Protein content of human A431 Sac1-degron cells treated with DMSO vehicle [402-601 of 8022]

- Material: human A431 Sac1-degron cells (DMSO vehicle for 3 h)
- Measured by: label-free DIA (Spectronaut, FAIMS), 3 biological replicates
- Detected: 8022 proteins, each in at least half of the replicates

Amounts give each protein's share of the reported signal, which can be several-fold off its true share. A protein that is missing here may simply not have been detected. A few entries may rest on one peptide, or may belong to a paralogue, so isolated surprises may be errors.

| Gene | Accession | Description | Abundance (%) |
| --- | --- | --- | --- |
| TXNDC12 | O95881 | Thioredoxin domain-containing protein 12 | 0.039 |
| PSMC4 | P43686 | 26S proteasome regulatory subunit 6B | 0.039 |
| GNB1 | P62873 | Guanine nucleotide-binding protein G(I)/G(S)/G(T) subunit beta-1 | 0.039 |
| SSRP1 | Q08945 | FACT complex subunit SSRP1 | 0.039 |
| PRKCSH | P14314 | Glucosidase 2 subunit beta | 0.039 |
| TUBB | P07437 | Tubulin beta chain | 0.039 |
| CFL1 | P23528 | Cofilin-1 | 0.039 |
| TAF15 | Q92804 | TATA-binding protein-associated factor 2N | 0.039 |
| RPS7 | P62081 | Small ribosomal subunit protein eS7 | 0.039 |
| B2M | P61769 | Beta-2-microglobulin | 0.039 |
| VAPA | Q9P0L0 | Vesicle-associated membrane protein-associated protein A | 0.039 |
| ACTBL2 | Q562R1 | Beta-actin-like protein 2 | 0.039 |
| CPSF7 | Q8N684 | Cleavage and polyadenylation specificity factor subunit 7 | 0.039 |
| NACA | E9PAV3 | Nascent polypeptide-associated complex subunit alpha, muscle-specific form | 0.038 |
| NME2 | P22392 | Nucleoside diphosphate kinase B | 0.038 |
| PSD4 | Q8NDX1 | PH and SEC7 domain-containing protein 4 | 0.038 |
| CDC5L | Q99459 | Cell division cycle 5-like protein | 0.038 |
| PRDX5 | P30044 | Peroxiredoxin-5, mitochondrial | 0.038 |
| ACTA1 | P68133 | Actin, alpha skeletal muscle | 0.038 |
| FAM43A | Q8N2R8 | Protein FAM43A | 0.038 |
| PCBP2 | Q15366 | Poly(rC)-binding protein 2 | 0.038 |
| PLOD3 | O60568 | Multifunctional procollagen lysine hydroxylase and glycosyltransferase LH3 | 0.038 |
| MCM5 | P33992 | DNA replication licensing factor MCM5 | 0.038 |
| DLST | P36957 | Dihydrolipoyllysine-residue succinyltransferase component of 2-oxoglutarate dehydrogenase complex, mitochondrial | 0.038 |
| LGALS3BP | Q08380 | Galectin-3-binding protein | 0.038 |
| HNRNPM | P52272 | Heterogeneous nuclear ribonucleoprotein M | 0.038 |
| ATP5F1C | P36542 | ATP synthase F(1) complex subunit gamma, mitochondrial | 0.038 |
| DDX50 | Q9BQ39 | ATP-dependent RNA helicase DDX50 | 0.037 |
| PABPN1 | Q86U42 | Polyadenylate-binding protein 2 | 0.037 |
| MBNL1 | Q9NR56 | Muscleblind-like protein 1 | 0.037 |
| IARS1 | P41252 | Isoleucine--tRNA ligase, cytoplasmic | 0.037 |
| ST13 | P50502 | Hsc70-interacting protein | 0.037 |
| COX7A2 | P14406 | Cytochrome c oxidase subunit 7A2, mitochondrial | 0.037 |
| KHDRBS1 | Q07666 | KH domain-containing, RNA-binding, signal transduction-associated protein 1 | 0.037 |
| PRDX4 | Q13162 | Peroxiredoxin-4 | 0.037 |
| LIN7C | Q9NUP9 | Protein lin-7 homolog C | 0.037 |
| CAPZB | P47756 | F-actin-capping protein subunit beta | 0.037 |
| HADH | Q16836 | Hydroxyacyl-coenzyme A dehydrogenase, mitochondrial | 0.037 |
| RANGAP1 | P46060 | Ran GTPase-activating protein 1 | 0.036 |
| HMGB1 | P09429 | High mobility group protein B1 | 0.036 |
| UBA52 | P62987 | Ubiquitin-ribosomal protein eL40 fusion protein | 0.036 |
| U2AF2 | P26368 | Splicing factor U2AF 65 kDa subunit | 0.036 |
| PDHB | P11177 | Pyruvate dehydrogenase E1 component subunit beta, mitochondrial | 0.036 |
| TOP1 | P11387 | DNA topoisomerase 1 | 0.036 |
| SPCS3 | P61009 | Signal peptidase complex subunit 3 | 0.036 |
| EIF2A | Q9BY44 | Eukaryotic translation initiation factor 2A | 0.036 |
| CCAR1 | Q8IX12 | Cell division cycle and apoptosis regulator protein 1 | 0.035 |
| PSMA7 | O14818 | Proteasome subunit alpha type-7 | 0.035 |
| PRMT1 | Q99873 | Protein arginine N-methyltransferase 1 | 0.035 |
| TPM3 | P06753 | Tropomyosin alpha-3 chain | 0.035 |
| CAVIN1 | Q6NZI2 | Caveolae-associated protein 1 | 0.035 |
| GARS1 | P41250 | Glycine--tRNA ligase | 0.035 |
| DARS1 | P14868 | Aspartate--tRNA ligase, cytoplasmic | 0.035 |
| PSMA6 | P60900 | Proteasome subunit alpha type-6 | 0.035 |
| ACTL6A | O96019 | Actin-like protein 6A | 0.035 |
| ARGLU1 | Q9NWB6 | Arginine and glutamate-rich protein 1 | 0.035 |
| UQCRH | P07919 | Cytochrome b-c1 complex subunit 6, mitochondrial | 0.035 |
| SRRM2 | Q9UQ35 | Serine/arginine repetitive matrix protein 2 | 0.035 |
| PSMC5 | P62195 | 26S proteasome regulatory subunit 8 | 0.035 |
| STMN1 | P16949 | Stathmin | 0.035 |
| MYO1C | O00159 | Unconventional myosin-Ic | 0.035 |
| CDC42 | P60953 | Cell division control protein 42 homolog | 0.035 |
| RBM25 | P49756 | RNA-binding protein 25 | 0.035 |
| PSMD1 | Q99460 | 26S proteasome non-ATPase regulatory subunit 1 | 0.035 |
| RPL31 | P62899 | Large ribosomal subunit protein eL31 | 0.034 |
| DDOST | P39656 | Dolichyl-diphosphooligosaccharide--protein glycosyltransferase 48 kDa subunit | 0.034 |
| YWHAG | P61981 | 14-3-3 protein gamma | 0.034 |
| PSMC1 | P62191 | 26S proteasome regulatory subunit 4 | 0.034 |
| SRSF9 | Q13242 | Serine/arginine-rich splicing factor 9 | 0.034 |
| SLIRP | Q9GZT3 | SRA stem-loop-interacting RNA-binding protein, mitochondrial | 0.034 |
| SSR4 | P51571 | Translocon-associated protein subunit delta | 0.034 |
| PSMB2 | P49721 | Proteasome subunit beta type-2 | 0.034 |
| ATP5F1D | P30049 | ATP synthase F(1) complex subunit delta, mitochondrial | 0.034 |
| SF3A3 | Q12874 | Splicing factor 3A subunit 3 | 0.034 |
| ACIN1 | Q9UKV3 | Apoptotic chromatin condensation inducer in the nucleus | 0.034 |
| HCFC1 | P51610 | Host cell factor 1 | 0.034 |
| EIF4H | Q15056 | Eukaryotic translation initiation factor 4H | 0.033 |
| SET | Q01105 | Protein SET | 0.033 |
| TMPO | P42166 | Lamina-associated polypeptide 2, isoform alpha | 0.033 |
| SLC25A3 | Q00325 | Solute carrier family 25 member 3 | 0.033 |
| CHCHD2 | Q9Y6H1 | Coiled-coil-helix-coiled-coil-helix domain-containing protein 2 | 0.033 |
| RAD23B | P54727 | UV excision repair protein RAD23 homolog B | 0.033 |
| SLC25A5 | P05141 | ADP/ATP translocase 2 | 0.033 |
| EIF3L | Q9Y262 | Eukaryotic translation initiation factor 3 subunit L | 0.033 |
| TPM4 | P67936 | Tropomyosin alpha-4 chain | 0.033 |
| FUBP3 | Q96I24 | Far upstream element-binding protein 3 | 0.033 |
| MYH10 | P35580 | Myosin-10 | 0.033 |
| CALM1/CALM2/CALM3 | P0DP23 | Calmodulin-1 | 0.033 |
| SPTAN1 | Q13813 | Spectrin alpha chain, non-erythrocytic 1 | 0.033 |
| LYPLA1 | O75608 | Acyl-protein thioesterase 1 | 0.033 |
| FKBP4 | Q02790 | Peptidyl-prolyl cis-trans isomerase FKBP4 | 0.033 |
| CD59 | P13987 | CD59 glycoprotein | 0.033 |
| EIF6 | P56537 | Eukaryotic translation initiation factor 6 | 0.033 |
| SNRPD1 | P62314 | Small nuclear ribonucleoprotein Sm D1 | 0.033 |
| GPI | P06744 | Glucose-6-phosphate isomerase | 0.033 |
| TBXT | O15178 | T-box transcription factor T | 0.033 |
| PMPCB | O75439 | Mitochondrial-processing peptidase subunit beta | 0.032 |
| KRT81 | Q14533 | Keratin, type II cuticular Hb1 | 0.032 |
| H1-10 | Q92522 | Histone H1.10 | 0.032 |
| LSM8 | O95777 | U6 snRNA-associated Sm-like protein LSm8 | 0.032 |
| AK4 | P27144 | Adenylate kinase 4, mitochondrial | 0.032 |
| ITGA3 | P26006 | Integrin alpha-3 | 0.032 |
| SSR1 | P43307 | Translocon-associated protein subunit alpha | 0.032 |
| MYL9 | P24844 | Myosin regulatory light polypeptide 9 | 0.032 |
| NMRAL1 | Q9HBL8 | NmrA-like family domain-containing protein 1 | 0.032 |
| TRA2B | P62995 | Transformer-2 protein homolog beta | 0.032 |
| DNAJA1 | P31689 | DnaJ homolog subfamily A member 1 | 0.032 |
| TRIM29 | Q14134 | Tripartite motif-containing protein 29 | 0.032 |
| PPIA | P62937 | Peptidyl-prolyl cis-trans isomerase A | 0.032 |
| TUBB4B | P68371 | Tubulin beta-4B chain | 0.032 |
| FAM3C | Q92520 | Protein FAM3C | 0.032 |
| HDAC1 | Q13547 | Histone deacetylase 1 | 0.032 |
| DSG2 | Q14126 | Desmoglein-2 | 0.031 |
| ATIC | P31939 | Bifunctional purine biosynthesis protein ATIC | 0.031 |
| PSMD4 | P55036 | 26S proteasome non-ATPase regulatory subunit 4 | 0.031 |
| CDH1 | P12830 | Cadherin-1 | 0.031 |
| PPP1CA | P62136 | Serine/threonine-protein phosphatase PP1-alpha catalytic subunit | 0.031 |
| TARDBP | Q13148 | TAR DNA-binding protein 43 | 0.031 |
| BOP1 | Q14137 | Ribosome biogenesis protein BOP1 | 0.031 |
| BAG2 | O95816 | BAG family molecular chaperone regulator 2 | 0.031 |
| ECHS1 | P30084 | Enoyl-CoA hydratase, mitochondrial | 0.031 |
| CCAR2 | Q8N163 | Cell cycle and apoptosis regulator protein 2 | 0.031 |
| RBM4B | Q9BQ04 | RNA-binding protein 4B | 0.031 |
| PGAM1 | P18669 | Phosphoglycerate mutase 1 | 0.031 |
| FUS | P35637 | RNA-binding protein FUS | 0.031 |
| CKAP4 | Q07065 | Cytoskeleton-associated protein 4 | 0.031 |
| PARK7 | Q99497 | Parkinson disease protein 7 | 0.031 |
| MYH11 | P35749 | Myosin-11 | 0.031 |
| RAB1B | Q9H0U4 | Ras-related protein Rab-1B | 0.031 |
| ITGAM | P11215 | Integrin alpha-M | 0.031 |
| DISC1 | Q9NRI5 | Disrupted in schizophrenia 1 protein | 0.031 |
| UBE2V1 | Q13404 | Ubiquitin-conjugating enzyme E2 variant 1 | 0.03 |
| MSN | P26038 | Moesin | 0.03 |
| THBS1 | P07996 | Thrombospondin-1 | 0.03 |
| SNRPA | P09012 | U1 small nuclear ribonucleoprotein A | 0.03 |
| PRPF8 | Q6P2Q9 | Pre-mRNA-processing-splicing factor 8 | 0.03 |
| SNRNP70 | P08621 | U1 small nuclear ribonucleoprotein 70 kDa | 0.03 |
| POLR1C | O15160 | DNA-directed RNA polymerases I and III subunit RPAC1 | 0.03 |
| CLTB | P09497 | Clathrin light chain B | 0.03 |
| PSMB4 | P28070 | Proteasome subunit beta type-4 | 0.03 |
| RTCB | Q9Y3I0 | RNA-splicing ligase RtcB homolog | 0.03 |
| LAMP1 | P11279 | Lysosome-associated membrane glycoprotein 1 | 0.03 |
| UBE2N | P61088 | Ubiquitin-conjugating enzyme E2 N | 0.03 |
| SMARCC1 | Q92922 | SWI/SNF complex subunit SMARCC1 | 0.03 |
| CHCHD3 | Q9NX63 | MICOS complex subunit MIC19 | 0.03 |
| API5 | Q9BZZ5 | Apoptosis inhibitor 5 | 0.03 |
| CALU | O43852 | Calumenin | 0.03 |
| PCBP1 | Q15365 | Poly(rC)-binding protein 1 | 0.03 |
| RPS23 | P62266 | Small ribosomal subunit protein uS12 | 0.03 |
| ITGA2 | P17301 | Integrin alpha-2 | 0.03 |
| PSMB1 | P20618 | Proteasome subunit beta type-1 | 0.03 |
| IQGAP1 | P46940 | Ras GTPase-activating-like protein IQGAP1 | 0.03 |
| TIMM13 | Q9Y5L4 | Mitochondrial import inner membrane translocase subunit Tim13 | 0.03 |
| ETFB | P38117 | Electron transfer flavoprotein subunit beta | 0.03 |
| SNRNP40 | Q96DI7 | U5 small nuclear ribonucleoprotein 40 kDa protein | 0.03 |
| MIX23 | Q4VC31 | Protein MIX23 | 0.03 |
| NUDC | Q9Y266 | Nuclear migration protein nudC | 0.03 |
| POP1 | Q99575 | Ribonucleases P/MRP protein subunit POP1 | 0.03 |
| PML | P29590 | Protein PML | 0.03 |
| PSPC1 | Q8WXF1 | Paraspeckle component 1 | 0.03 |
| ELAVL2 | Q12926 | ELAV-like protein 2 | 0.029 |
| PSMD11 | O00231 | 26S proteasome non-ATPase regulatory subunit 11 | 0.029 |
| SUPT16H | Q9Y5B9 | FACT complex subunit SPT16 | 0.029 |
| CAP1 | Q01518 | Adenylyl cyclase-associated protein 1 | 0.029 |
| WDR12 | Q9GZL7 | Ribosome biogenesis protein WDR12 | 0.029 |
| LAD1 | O00515 | Ladinin-1 | 0.029 |
| MTDH | Q86UE4 | Protein LYRIC | 0.029 |
| CSDE1 | O75534 | Cold shock domain-containing protein E1 | 0.029 |
| RPL24 | P83731 | Large ribosomal subunit protein eL24 | 0.029 |
| CAPZA1 | P52907 | F-actin-capping protein subunit alpha-1 | 0.029 |
| SDHA | P31040 | Succinate dehydrogenase [ubiquinone] flavoprotein subunit, mitochondrial | 0.029 |
| WDR43 | Q15061 | WD repeat-containing protein 43 | 0.029 |
| ATP5PF | P18859 | ATP synthase peripheral stalk subunit F6, mitochondrial | 0.029 |
| NUP210 | Q8TEM1 | Nuclear pore membrane glycoprotein 210 | 0.029 |
| PRDX6 | P30041 | Peroxiredoxin-6 | 0.029 |
| EWSR1 | Q01844 | RNA-binding protein EWS | 0.028 |
| PSMC3 | P17980 | 26S proteasome regulatory subunit 6A | 0.028 |
| NUP50 | Q9UKX7 | Nuclear pore complex protein Nup50 | 0.028 |
| UQCRC2 | P22695 | Cytochrome b-c1 complex subunit 2, mitochondrial | 0.028 |
| RPL14 | P50914 | Large ribosomal subunit protein eL14 | 0.028 |
| EPRS1 | P07814 | Bifunctional glutamate/proline--tRNA ligase | 0.028 |
| WDR1 | O75083 | WD repeat-containing protein 1 | 0.028 |
| HDGF | P51858 | Hepatoma-derived growth factor | 0.028 |
| BCLAF1 | Q9NYF8 | Bcl-2-associated transcription factor 1 | 0.028 |
| PES1 | O00541 | Pescadillo homolog | 0.028 |
| RBM39 | Q14498 | RNA-binding protein 39 | 0.028 |
| RAB14 | P61106 | Ras-related protein Rab-14 | 0.028 |
| BANF1 | O75531 | Barrier-to-autointegration factor | 0.028 |
| UQCRFS1 | P47985 | Cytochrome b-c1 complex subunit Rieske, mitochondrial | 0.028 |
| TOMM70 | O94826 | Mitochondrial import receptor subunit TOM70 | 0.028 |
| CDC37 | Q16543 | Hsp90 co-chaperone Cdc37 | 0.028 |
| ECH1 | Q13011 | Delta(3,5)-Delta(2,4)-dienoyl-CoA isomerase, mitochondrial | 0.027 |
| DSCAM | O60469 | Cell adhesion molecule DSCAM | 0.027 |
| UHRF1 | Q96T88 | E3 ubiquitin-protein ligase UHRF1 | 0.027 |
| PSMB3 | P49720 | Proteasome subunit beta type-3 | 0.027 |
| RPL32 | P62910 | Large ribosomal subunit protein eL32 | 0.027 |
| GAR1 | Q9NY12 | H/ACA ribonucleoprotein complex subunit 1 | 0.027 |
| KPNA2 | P52292 | Importin subunit alpha-1 | 0.027 |
| UPF1 | Q92900 | Regulator of nonsense transcripts 1 | 0.027 |
| NDUFA4 | O00483 | Cytochrome c oxidase subunit NDUFA4 | 0.027 |